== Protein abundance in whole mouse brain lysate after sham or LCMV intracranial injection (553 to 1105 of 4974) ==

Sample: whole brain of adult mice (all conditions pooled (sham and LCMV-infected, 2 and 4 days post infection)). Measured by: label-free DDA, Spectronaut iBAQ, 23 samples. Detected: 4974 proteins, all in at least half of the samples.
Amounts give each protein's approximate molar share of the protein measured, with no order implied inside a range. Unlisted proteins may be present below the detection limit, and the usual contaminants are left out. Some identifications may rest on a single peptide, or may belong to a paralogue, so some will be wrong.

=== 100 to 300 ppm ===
AP2-associated protein kinase 1 (Aak1); Alanine--tRNA ligase, cytoplasmic (Aars1); Lysophosphatidylserine lipase ABHD12 (Abhd12); 3-ketoacyl-CoA thiolase, mitochondrial (Acaa2); Complex I assembly factor ACAD9, mitochondrial (Acad9); Medium-chain specific acyl-CoA dehydrogenase, mitochondrial (Acadm); Acetyl-CoA acetyltransferase, cytosolic (Acat2); Alpha actinin 1a (Actn1); Alpha-centractin (Actr1a); Acylphosphatase-1 (Acyp1); Acylphosphatase-2 (Acyp2); ArfGAP with dual PH domains 1 (Adap1); Beta-adducin (Add2); Gamma-adducin (Add3); Adenosine kinase (Adk); Adenylosuccinate synthetase isozyme 1 (Adss1); Adenylosuccinate synthetase isozyme 2 (Adss2); Acylglycerol kinase, mitochondrial (Agk); Adenosylhomocysteinase (Ahcy); Activator of 90 kDa heat shock protein ATPase homolog 1 (Ahsa1); Adenylate kinase 4, mitochondrial (Ak4); Aflatoxin B1 aldehyde reductase member 2 (Akr7a2); Activated leukocyte cell adhesion molecule (Alcam); Aldehyde dehydrogenase 1A1 (Aldh1a1); Cytosolic 10-formyltetrahydrofolate dehydrogenase (Aldh1l1); Alpha-aminoadipic semialdehyde dehydrogenase (Aldh7a1); 4-trimethylaminobutyraldehyde dehydrogenase (Aldh9a1); Alpha-1,3/1,6-mannosyltransferase ALG2 (Alg2); THO complex subunit 4 (Alyref); Ankyrin-2 (Ank2).
AP-1 complex subunit mu-1 (Ap1m1); AP-3 complex subunit beta-2 (Ap3b2); Apolipoprotein A-I (Apoa1); ADP-ribosylation factor 5 (Arf5); ADP-ribosylation factor 6 (Arf6); ADP-ribosylation factor GTPase-activating protein 1 (Arfgap1); PRA1 family protein 3 (Arl6ip5); ADP-ribosylation factor-like protein 8A (Arl8a); ADP-ribosylation factor-like protein 8B (Arl8b); Actin-related protein 2/3 complex subunit 5 (Arpc5); cAMP-regulated phosphoprotein 19 (Arpp19); Aspartoacylase (Aspa); Argininosuccinate synthase (Ass1); Bifunctional purine biosynthesis protein ATIC (Atic); Atlastin-1 (Atl1); Copper transport protein ATOX1 (Atox1); Calcium-transporting ATPase (Atp2b3); V-type proton ATPase subunit S1 (Atp6ap1); V-type proton ATPase subunit G 1 (Atp6v1g1); Breast carcinoma-amplified sequence 1 homolog (Bcas1); Branched-chain-amino-acid aminotransferase (Bcat1); Bleomycin hydrolase (Blmh); Biliverdin reductase A (Blvra); BCL2/adenovirus E1B 19 kDa protein-interacting protein 3 (Bnip3); Serine hydrolase BPHL (Bphl); 3'(2'),5'-bisphosphate nucleotidase 1 (Bpnt1); BTB/POZ domain-containing protein 17 (Btbd17); Complement component 1 Q subcomponent-binding protein, mitochondrial (C1qbp); Carbonic anhydrase-related protein (Ca8); Calcium-binding protein 39 (Cab39).
Calcyclin-binding protein (Cacybp); Cell adhesion molecule 1 (Cadm1); Calcium/calmodulin-dependent protein kinase (Camk2d); Calcium/calmodulin-dependent protein kinase (Camk2g); CaM kinase-like vesicle-associated protein (Camkv); Adenylyl cyclase-associated protein 1 (Cap1); Adenylyl cyclase-associated protein 2 (Cap2); Calpain-2 catalytic subunit (Capn2); T-complex protein 1 subunit epsilon (Cct5); T-complex protein 1 subunit eta (Cct7); Integrin-associated protein (Cd47); CD82 antigen (Cd82); CD9 antigen (Cd9); Hsp90 co-chaperone Cdc37 (Cdc37); Cyclin-dependent kinase 5 (Cdk5); Phosphatidate cytidylyltransferase 2 (Cds2); Centromere protein V (Cenpv); Cofilin-2 (Cfl2); MICOS complex subunit Mic19 (Chchd3); MICOS complex subunit Mic25 (Chchd6); CBY1-interacting BAR domain-containing protein 2 (Cibar2); Chloride intracellular channel protein 4 (Clic4); Clusterin (Clu); Cytosolic non-specific dipeptidase (Cndp2); Contactin-associated protein 1 (Cntnap1); COP9 signalosome complex subunit 2 (Cops2); COP9 signalosome complex subunit 4 (Cops4); COP9 signalosome complex subunit 7a (Cops7a); COP9 signalosome complex subunit 8 (Cops8); Coronin-1B (Coro1b).
Coronin-1C (Coro1c); Coronin-2B (Coro2b); Cytochrome c oxidase subunit 7C, mitochondrial (Cox7c); Carboxypeptidase E (Cpe); Copine-6 (Cpne6); Adapter molecule crk (Crk); Crk-like protein (Crkl); Casein kinase II subunit alpha (Csnk2a1); Casein kinase II subunit beta (Csnk2b); Cystatin-B (Cstb); C-terminal-binding protein 1 (Ctbp1); Catenin beta-1 (Ctnnb1); Cathepsin B (Ctsb); Src substrate cortactin (Cttn); NADH-cytochrome b5 reductase 3 (Cyb5r3); Cytoplasmic FMR1-interacting protein 1 (Cyfip1); Cytoplasmic FMR1-interacting protein 2 (Cyfip2); Aspartate--tRNA ligase, cytoplasmic (Dars1); Drebrin (Dbn1); Drebrin-like protein (Dbnl); Serine/threonine-protein kinase DCLK1 (Dclk1); Putative hydrolase DDAH2 (Ddah2); ATP-dependent RNA helicase DDX1 (Ddx1); ATP-dependent RNA helicase DDX3X (Ddx3x); 2,4-dienoyl-CoA reductase [(3E)-enoyl-CoA-producing], mitochondrial (Decr1); Dehydrogenase/reductase SDR family member 1 (Dhrs1); GTP-binding protein Di-Ras2 (Diras2); Disks large homolog 1 (Dlg1); DmX-like protein 2 (Dmxl2); DnaJ homolog subfamily A member 2 (Dnaja2).
Auxilin (Dnajc6); Dynamin-3 (Dnm3); Dipeptidyl aminopeptidase-like protein 6 (Dpp6); D-aminoacyl-tRNA deacylase 1 (Dtd1); Cytoplasmic dynein 1 light intermediate chain 1 (Dync1li1); Dynein light chain roadblock-type 1 (Dynlrb1); Dynein light chain Tctex-type 3 (Dynlt3); Enoyl-CoA delta isomerase 1, mitochondrial (Eci1); Elongation factor 1-beta (Eef1b); Eukaryotic translation initiation factor 1 (Eif1); Eukaryotic translation initiation factor 2 subunit 2 (Eif2s2); Eukaryotic initiation factor 4A-I (Eif4a1); Eukaryotic translation initiation factor 4H (Eif4h); ELAV-like protein 1 (Elavl1); Elongin-B (Elob); Endonuclease domain-containing 1 protein (Endod1); Glycerophosphocholine cholinephosphodiesterase ENPP6 (Enpp6); Band 4.1-like protein 1 (Epb41l1); Band 4.1-like protein 2 (Epb41l2); Mammalian ependymin-related protein 1 (Epdr1); Erlin-2 (Erlin2); Ermin (Ermn); Endoplasmic reticulum resident protein 29 (Erp29); Nuclease EXOG, mitochondrial (Exog); Oxaloacetate tautomerase Fahd2a, mitochondrial (Fahd2a); Protein FAM162A (Fam162a); Protein FAM177A1 (Fam177a1); Fatty acid synthase (Fasn); F-box only protein 2 (Fbxo2); Peptidyl-prolyl cis-trans isomerase FKBP3 (Fkbp3).
Peptidyl-prolyl cis-trans isomerase FKBP4 (Fkbp4); Flotillin-1 (Flot1); Flotillin-2 (Flot2); Ferritin heavy chain (Fth1); FXYD domain-containing ion transport regulator 6 (Fxyd6); Glucose-6-phosphate 1-dehydrogenase X (G6pdx); Gamma-aminobutyric acid receptor-associated protein-like 1 (Gabarapl1); Gamma-aminobutyric acid receptor-associated protein-like 2 (Gabarapl2); Gamma-aminobutyric acid receptor subunit alpha-1 (Gabra1); Glutamate decarboxylase 1 (Gad1); Glutamate decarboxylase 2 (Gad2); Neutral alpha-glucosidase AB (Ganab); Ganglioside-induced differentiation-associated protein 1 (Gdap1); ATPase GET3 (Get3); Glutaredoxin-1 (Glrx); Glutaredoxin-3 (Glrx3); Glycolipid transfer protein (Gltp); Glia maturation factor beta (Gmfb); Guanine nucleotide-binding protein subunit alpha-13 (Gna13); Guanine nucleotide-binding protein G(i) subunit alpha-3 (Gnai3); Guanine nucleotide-binding protein subunit beta-5 (Gnb5); Guanine nucleotide-binding protein G(I)/G(S)/G(O) subunit gamma-3 (Gng3); Glycerol-3-phosphate dehydrogenase 1-like protein (Gpd1l); Gephyrin (Gphn); COP9 signalosome complex subunit 1 (Gps1); Glutathione peroxidase 1 (Gpx1); Phospholipid hydroperoxide glutathione peroxidase GPX4 (Gpx4); Glutamate receptor 2 (Gria2); Glycogen synthase kinase-3 beta (Gsk3b); Gelsolin (Gsn).
Glutathione S-transferase omega-1 (Gsto1); Histone H1.1 (H1-1); Histone H1.2 (H1-2); Very-long-chain (3R)-3-hydroxyacyl-CoA dehydratase 3 (Hacd3); Hydroxyacyl-coenzyme A dehydrogenase, mitochondrial (Hadh); Hyaluronan and proteoglycan link protein 1 (Hapln1); Hyaluronan and proteoglycan link protein 2 (Hapln2); Hepatoma-derived growth factor (Hdgf); Hepatoma-derived growth factor-related protein 3 (Hdgfl3); Haloacid dehalogenase-like hydrolase domain-containing protein 2 (Hdhd2); Hepatic and glial cell adhesion molecule (Hepacam); 3-hydroxyisobutyryl-CoA hydrolase, mitochondrial (Hibch); Heterogeneous nuclear ribonucleoproteins C1/C2 (Hnrnpc); Heterogeneous nuclear ribonucleoprotein M (Hnrnpm); Heterogeneous nuclear ribonucleoprotein U-like protein 2 (Hnrnpul2); Homer protein homolog 1 (Homer1); Hippocalcin-like protein 1 (Hpcal1); GTPase HRas (Hras); Very-long-chain 3-oxoacyl-CoA reductase (Hsd17b12); Heat shock protein 105 kDa (Hsph1); Isoleucine--tRNA ligase, mitochondrial (Iars2); Isocitrate dehydrogenase [NADP], mitochondrial (Idh2); Protein IMPACT (Impact); Isochorismatase domain-containing protein 2A (Isoc2a); Inositol-3-phosphate synthase 1 (Isyna1); Inosine triphosphate pyrophosphatase (Itpa); Inositol 1,4,5-trisphosphate-gated calcium channel ITPR1 (Itpr1); Isovaleryl-CoA dehydrogenase, mitochondrial (Ivd); Junctional adhesion molecule C (Jam3); Kelch repeat and BTB domain-containing protein 11 (Kbtbd11).
Potassium voltage-gated channel subfamily A member 1 (Kcna1); ATP-sensitive inward rectifier potassium channel 10 (Kcnj10); Kinesin-like protein (Kif2a); Kinesin heavy chain isoform 5C (Kif5c); Kinesin light chain (Klc1); Importin subunit beta-1 (Kpnb1); GTPase KRas (Kras); Glutathione S-transferase LANCL1 (Lancl1); LanC-like protein 2 (Lancl2); Cytosol aminopeptidase (Lap3); Mitochondrial proton/calcium exchanger protein (Letm1); Galectin-1 (Lgals1); Galectin-related protein (Lgalsl); Leucine-rich glioma-inactivated protein 1 (Lgi1); Leucine-rich repeat LGI family member 3 (Lgi3); Protein lin-7 homolog A (Lin7a); Prelamin-A/C (Lmna); Lamin-B1 (Lmnb1); Lamin-B2 (Lmnb2); Leukotriene A-4 hydrolase (Lta4h); Latexin (Lxn); Ly-6/neurotoxin-like protein 1 (Lynx1); Acyl-protein thioesterase 2 (Lypla2); LYR motif-containing protein 4 (Lyrm4); Core histone macro-H2A.2 (Macroh2a2); Amine oxidase [flavin-containing] A (Maoa); Amine oxidase [flavin-containing] B (Maob); Microtubule-associated protein 1 light chain 3 alpha (Map1lc3a); Dual specificity mitogen-activated protein kinase kinase 1 (Map2k1); Dual specificity mitogen-activated protein kinase kinase 4 (Map2k4).
Microtubule-associated protein 4 (Map4); Microtubule-associated protein RP/EB family member 1 (Mapre1); S-adenosylmethionine synthase isoform type-2 (Mat2a); Matrin-3 (Matr3); Methylcrotonoyl-CoA carboxylase subunit alpha, mitochondrial (Mccc1); Malignant T-cell-amplified sequence 1 (Mcts1); NADP-dependent malic enzyme (Me1); Methyl-CpG-binding protein 2 (Mecp2); MICOS complex subunit Mic10 (Micos10); MICOS complex subunit MIC13 (Micos13); Membrane protein MLC1 (Mlc1); MAGUK p55 subfamily member 2 (Mpp2); Cytochrome c oxidase subunit 3 (mt-Co3); Cytochrome b (Mt-Cyb); Mitochondrial amidoxime reducing component 2 (Mtarc2); ATP synthase F(0) complex subunit 8 (Mtatp8); NADH-ubiquinone oxidoreductase chain 4 (Mtnd4); Myotrophin (Mtpn); Myelin expression factor 2 (Myef2); Unconventional myosin-Id (Myo1d); Asparagine--tRNA ligase, cytoplasmic (Nars1); NAD(P)H-hydrate epimerase (Naxe); Neurocalcin-delta (Ncald); Neural cell adhesion molecule 2 (Ncam2); Neutral cholesterol ester hydrolase 1 (Nceh1); Nucleolin (Ncl); Neuronal calcium sensor 1 (Ncs1); Protein NDRG3 (Ndrg3); Protein NDRG4 (Ndrg4); LIM zinc-binding domain-containing Nebulette (Nebl).
Na(+)/H(+) exchange regulatory cofactor NHE-RF1 (Nherf1); Non-POU domain-containing octamer-binding protein (Nono); Neuronal cell adhesion molecule (Nrcam); NSFL1 cofactor p47 (Nsfl1c); 5'(3')-deoxyribonucleotidase, cytosolic type (Nt5c); 5'-nucleotidase domain-containing protein 3 (Nt5dc3); Nuclear migration protein nudC (Nudc); Ornithine aminotransferase, mitochondrial (Oat); OCIA domain-containing protein 1 (Ociad1); Obg-like ATPase 1 (Ola1); Dynamin-like GTPase OPA1, mitochondrial (Opa1); Opioid-binding protein/cell adhesion molecule-like (Opcml); Oxidation resistance protein 1 (Oxr1); Protein disulfide-isomerase (P4hb); Polyadenylate-binding protein 1 (Pabpc1); Bifunctional phosphoribosylaminoimidazole carboxylase/phosphoribosylaminoimidazole succinocarboxamide synthetase (Paics); Non-specific serine/threonine protein kinase (Pak1); Serine/threonine-protein kinase PAK 3 (Pak3); Paralemmin-1 (Palm); Protein PALS2 (Pals2); Poly(rC)-binding protein 1 (Pcbp1); Propionyl-CoA carboxylase beta chain, mitochondrial (Pccb); 28 kDa heat- and acid-stable phosphoprotein (Pdap1); Programmed cell death protein 6 (Pdcd6); Programmed cell death 6-interacting protein (Pdcd6ip); Dual specificity calcium/calmodulin-dependent 3',5'-cyclic nucleotide phosphodiesterase 1A (Pde1a); Dual specificity calcium/calmodulin-dependent 3',5'-cyclic nucleotide phosphodiesterase 1B (Pde1b); Pyruvate dehydrogenase protein X component, mitochondrial (Pdhx); Prefoldin subunit 2 (Pfdn2); ATP-dependent 6-phosphofructokinase, liver type (Pfkl).
6-phosphogluconate dehydrogenase, decarboxylating (Pgd); 6-phosphogluconolactonase (Pgls); Glucose 1,6-bisphosphate synthase (Pgm2l1); Glycerol-3-phosphate phosphatase (Pgp); 14 kDa phosphohistidine phosphatase (Phpt1); Phytanoyl-CoA hydroxylase-interacting protein (Phyhip); Peptidyl-prolyl cis-trans isomerase NIMA-interacting 1 (Pin1); Phosphatidylinositol 5-phosphate 4-kinase type-2 alpha (Pip4k2a); Phosphatidylinositol 4-phosphate 5-kinase type-1 gamma (Pip5k1c); 1-phosphatidylinositol 4,5-bisphosphate phosphodiesterase beta-1 (Plcb1); Plectin (Plec); Phospholipid phosphatase 3 (Plpp3); Plastin-3 (Pls3); Pyridoxine-5'-phosphate oxidase (Pnpo); Inorganic pyrophosphatase 2, mitochondrial (Ppa2); Peptidyl-prolyl cis-trans isomerase D (Ppid); Protein phosphatase 1A (Ppm1a); Protein phosphatase methylesterase 1 (Ppme1); Serine/threonine-protein phosphatase PP1-alpha catalytic subunit (Ppp1ca); Serine/threonine-protein phosphatase PP1-beta catalytic subunit (Ppp1cb); Protein phosphatase 1 regulatory subunit 14A (Ppp1r14a); Protein phosphatase 1 regulatory subunit 1B (Ppp1r1b); Protein phosphatase 1 regulatory subunit 7 (Ppp1r7); Serine/threonine-protein phosphatase 2A 55 kDa regulatory subunit B alpha isoform (Ppp2r2a); Serine/threonine-protein phosphatase 2A 56 kDa regulatory subunit epsilon isoform (Ppp2r5e); Calcineurin subunit B type 1 (Ppp3r1); PRA1 family protein 2 (Praf2); cAMP-dependent protein kinase type I-alpha regulatory subunit (Prkar1a); cAMP-dependent protein kinase type II-beta regulatory subunit (Prkar2b); Protein kinase C (Prkca).
Protein kinase C beta type (Prkcb); Major prion protein (Prnp); Prostamide/prostaglandin F synthase (Prxl2b); PC4 and SFRS1-interacting protein (Psip1); Proteasome subunit alpha type-1 (Psma1); Proteasome subunit alpha type-2 (Psma2); Proteasome subunit alpha type-3 (Psma3); Proteasome subunit alpha type-4 (Psma4); Proteasome subunit alpha type-6 (Psma6); Proteasome subunit beta type-2 (Psmb2); Proteasome subunit beta type-3 (Psmb3); Proteasome subunit beta type-4 (Psmb4); Proteasome subunit beta type-5 (Psmb5); Proteasome subunit beta type-6 (Psmb6); Proteasome subunit beta type-7 (Psmb7); 26S proteasome regulatory subunit 7 (Psmc2); 26S proteasome regulatory subunit 6A (Psmc3); 26S proteasome regulatory subunit 8 (Psmc5); 26S proteasome regulatory subunit 10B (Psmc6); 26S proteasome non-ATPase regulatory subunit 11 (Psmd11); 26S proteasome non-ATPase regulatory subunit 3 (Psmd3); Prostaglandin-H2 D-isomerase (Ptgds); Prostaglandin E synthase 3 (Ptges3); Parathymosin (Ptms); Serine/threonine-protein phosphatase 2A activator (Ptpa); Transcriptional regulator protein Pur-beta (Purb); Glycogen phosphorylase, muscle form (Pygm); Ras-related protein Rab-1B (Rab1b); Ras-related protein Rab-21 (Rab21); Ras-related protein Rab-35 (Rab35).
Ras-related protein Rab-5A (Rab5a); Ras-related protein Rab-5B (Rab5b); Ras-related protein Rab-6B (Rab6b); UV excision repair protein RAD23 homolog B (Rad23b); Ras-related protein Rap-2b (Rap2b); Serine hydrolase RBBP9 (Rbbp9); RNA-binding motif protein, X chromosome (Rbmx); Radixin (Rdx); Receptor expression-enhancing protein (Reep5); GTP-binding protein Rheb (Rheb); Ribonuclease inhibitor (Rnh1); Protein rogdi homolog (Rogdi); Large ribosomal subunit protein uL5 (Rpl11); Large ribosomal subunit protein uL13 (Rpl13a); Large ribosomal subunit protein eL15 (Rpl15); Large ribosomal subunit protein eL24 (Rpl24); Large ribosomal subunit protein eL28 (Rpl28); Large ribosomal subunit protein uL3 (Rpl3); Large ribosomal subunit protein eL33 (Rpl35a); Large ribosomal subunit protein eL39 (Rpl39); Large ribosomal subunit protein uL30 (Rpl7); Large ribosomal subunit protein eL8 (Rpl7a); Large ribosomal subunit protein uL10 (Rplp0); Large ribosomal subunit protein P1 (Rplp1); Large ribosomal subunit protein P2 (Rplp2); Dolichyl-diphosphooligosaccharide--protein glycosyltransferase subunit 1 (Rpn1); Small ribosomal subunit protein eS17 (Rps17); Small ribosomal subunit protein uS5 (Rps2); Small ribosomal subunit protein uS10 (Rps20); Small ribosomal subunit protein uS12 (Rps23).
Small ribosomal subunit protein eS24 (Rps24); Small ribosomal subunit protein eS26 (Rps26); Small ribosomal subunit protein eS27-like (Rps27l); Small ribosomal subunit protein uS14 (Rps29); Ras-related protein R-Ras2 (Rras2); RNA-splicing ligase RtcB homolog (Rtcb); Reticulon-3 (Rtn3); Reticulon-4 (Rtn4); Protein RUFY3 (Rufy3); RuvB-like 1 (Ruvbl1); Protein S100-B (S100b); GTP-binding protein SAR1a (Sar1a); Serine--tRNA ligase, cytoplasmic (Sars1); Secretory carrier-associated membrane protein 1 (Scamp1); Saccharopine dehydrogenase-like oxidoreductase (Sccpdh); Succinate dehydrogenase cytochrome b560 subunit, mitochondrial (Sdhc); Succinate dehydrogenase [ubiquinone] cytochrome b small subunit, mitochondrial (Sdhd); Methanethiol oxidase (Selenbp1); Septin-2 (Septin2); Septin-4 (Septin4); Septin-6 (Septin6); Alpha-1-antitrypsin 1-2 (Serpina1b); Leukocyte elastase inhibitor A (Serpinb1a); Splicing factor, proline- and glutamine-rich (Sfpq); Sideroflexin-1 (Sfxn1); SH3-containing GRB2-like protein 3-interacting protein 1 (Sgip1); Adapter Sh3bgrl (Sh3bgrl); Solute carrier family 12 member 2 (Slc12a2); Tricarboxylate transport protein, mitochondrial (Slc25a1); Mitochondrial glutamate carrier 2 (Slc25a18).
Solute carrier family 2, facilitated glucose transporter member 1 (Slc2a1); Solute carrier family 2, facilitated glucose transporter member 3 (Slc2a3); Choline transporter-like protein 1 (Slc44a1); Sodium- and chloride-dependent GABA transporter 1 (Slc6a1); Sodium- and chloride-dependent taurine transporter (Slc6a6); Sodium- and chloride-dependent glycine transporter 1 (Slc6a9); Sodium/calcium exchanger 2 (Slc8a2); Stromal membrane-associated protein 1 (Smap1); Survival motor neuron protein (Smn1); Synaptosomal-associated protein 47 (Snap47); Gamma-synuclein (Sncg); Small nuclear ribonucleoprotein-associated protein B (Snrpb); Small nuclear ribonucleoprotein Sm D1 (Snrpd1); Small nuclear ribonucleoprotein Sm D2 (Snrpd2); Small nuclear ribonucleoprotein E (Snrpe); Small nuclear ribonucleoprotein G (Snrpg); NHP2-like protein 1 (Snu13); Sorting nexin-3 (Snx3); Sorcin (Sri); Spermidine synthase (Srm); Serine/arginine-rich splicing factor 2 (Srsf2); Serine-threonine kinase receptor-associated protein (Strap); Syntaxin-12 (Stx12); Synaptic vesicle glycoprotein 2B (Sv2b); Synapsin-3 (Syn3); Heterogeneous nuclear ribonucleoprotein Q (Syncrip); Ras/Rap GTPase-activating protein SynGAP (Syngap1); Transgelin-2 (Tagln2); TAR DNA-binding protein 43 (Tardbp); Tubulin-folding cofactor B (Tbcb).
Very-long-chain enoyl-CoA reductase (Tecr); Serotransferrin (Tf); Acyl-coenzyme A thioesterase THEM4 (Them4); Mitochondrial import inner membrane translocase subunit Tim13 (Timm13); Transmembrane emp24 domain-containing protein 10 (Tmed10); Lamina-associated polypeptide 2, isoforms beta/delta/epsilon/gamma (Tmpo); Thioredoxin-related transmembrane protein 2 (Tmx2); Toll-interacting protein (Tollip); TOM1-like protein 2 (Tom1l2); Tumor protein D54 (Tpd52l2); Tumor protein p63-regulated gene 1-like protein (Tprg1l); Translin (Tsn); Thiosulfate sulfurtransferase (Tst); Transthyretin (Ttr); Protein tweety homolog 1 (Ttyh1); Thioredoxin domain-containing protein 17 (Txndc17); Ubiquitin-conjugating enzyme E2 D2 (Ube2d2); NEDD8-conjugating enzyme Ubc12 (Ube2m); Ubiquilin-1 (Ubqln1); Ubiquilin-2 (Ubqln2); Ubiquitin carboxyl-terminal hydrolase isozyme L3 (Uchl3); UTP--glucose-1-phosphate uridylyltransferase (Ugp2); Cytochrome b-c1 complex subunit 10 (Uqcr11); Synaptic vesicle membrane protein VAT-1 homolog-like (Vat1l); Vacuolar protein sorting-associated protein 26B (Vps26b); Vacuolar protein sorting-associated protein 35 (Vps35); Tryptophan--tRNA ligase, cytoplasmic (Wars1); WW domain-binding protein 2 (Wbp2); WD repeat-containing protein 7 (Wdr7); Tyrosine--tRNA ligase (Yars).
Synaptobrevin homolog YKT6 (Ykt6).

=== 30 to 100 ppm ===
3-ketoacyl-CoA thiolase A, peroxisomal (Acaa1a); Disintegrin and metalloproteinase domain-containing protein 22 (Adam22); Disintegrin and metalloproteinase domain-containing protein 23 (Adam23); 2-aminoethanethiol dioxygenase (Ado); ADP-ribosylation factor 4 (Arf4); ATPase family AAA domain-containing protein 3A (Atad3a); Caytaxin (Atcay); Calcium-regulated heat stable protein 1 (Carhsp1); CUGBP Elav-like family member 2 (Celf2); Charged multivesicular body protein 4b (Chmp4b); Cysteine and histidine-rich domain-containing protein 1 (Chordc1); CKLF-like MARVEL transmembrane domain-containing protein 5 (Cmtm5); Complexin-2 (Cplx2); Copine-5 (Cpne5); DNA damage-binding protein 1 (Ddb1); Dematin (Dmtn); Epsin-1 (Epn1); Electron transfer flavoprotein-ubiquinone oxidoreductase, mitochondrial (Etfdh); Ketosamine-3-kinase (Fn3krp); Glycine--tRNA ligase (Gars1); Glutamine amidotransferase-like class 1 domain-containing protein 1 (Gatd1); GMP synthase [glutamine-hydrolyzing] (Gmps); Glutathione S-transferase theta-1 (Gstt1); Maleylacetoacetate isomerase (Gstz1); Histone H2A type 2-B (H2ac21); Hyaluronan and proteoglycan link protein 4 (Hapln4); Histidine--tRNA ligase, cytoplasmic (Hars1); Adenosine 5'-monophosphoramidase HINT2 (Hint2).
High mobility group protein HMG-I/HMG-Y (Hmga1); Heme oxygenase 2 (Hmox2); Heterogeneous nuclear ribonucleoprotein A0 (Hnrnpa0); Homer protein homolog 3 (Homer3); Interleukin enhancer-binding factor 2 (Ilf2); Inositol-trisphosphate 3-kinase A (Itpka); Lon protease homolog, mitochondrial (Lonp1); Leucine-rich repeat-containing protein 59 (Lrrc59); Mitochondrial fission factor (Mff); NADH-ubiquinone oxidoreductase chain 5 (Mtnd5); Nucleoside diphosphate kinase 3 (Nme3); Bis(5'-nucleosyl)-tetraphosphatase [asymmetrical] (Nudt2); Phosphofurin acidic cluster sorting protein 1 (Pacs1); Propionyl-CoA carboxylase alpha chain, mitochondrial (Pcca); Prenylcysteine oxidase 1 (Pcyox1); Retinal rod rhodopsin-sensitive cGMP 3',5'-cyclic phosphodiesterase subunit delta (Pde6d); Peflin (Pef1); PEX5-related protein (Pex5l); Membrane-associated progesterone receptor component 2 (Pgrmc2); PITH domain-containing protein 1 (Pithd1); Pleckstrin homology domain-containing family O member 2 (Plekho2); Protein phosphatase 1H (Ppm1h); cAMP-dependent protein kinase type I-beta regulatory subunit (Prkar1b); 26S proteasome non-ATPase regulatory subunit 13 (Psmd13); 26S proteasome non-ATPase regulatory subunit 2 (Psmd2); 26S proteasome non-ATPase regulatory subunit 6 (Psmd6); Receptor-type tyrosine-protein phosphatase zeta (Ptprz1); Ras-related protein Rap-1b (Rap1b).
E3 ubiquitin-protein ligase RBX1 (Rbx1); Regulator of G-protein-signaling 7 (Rgs7); Reactive oxygen species modulator 1 (Romo1); Large ribosomal subunit protein eL34 (Rpl34); Ubiquitin-ribosomal protein eS31 fusion protein (Rps27a); Neutral amino acid transporter A (Slc1a4); Serine racemase (Srr); Sulfotransferase 4A1 (Sult4a1); Mitochondrial import inner membrane translocase subunit Tim29 (Timm29); Transmembrane protein 14C (Tmem14c); Cell cycle control protein 50A (Tmem30a); Novel acetylcholine receptor chaperone (Tmem35a); Mitochondrial import receptor subunit TOM20 homolog (Tomm20); Tripartite motif-containing protein 2 (Trim2); Twinfilin-1 (Twf1); Twinfilin-2 (Twf2).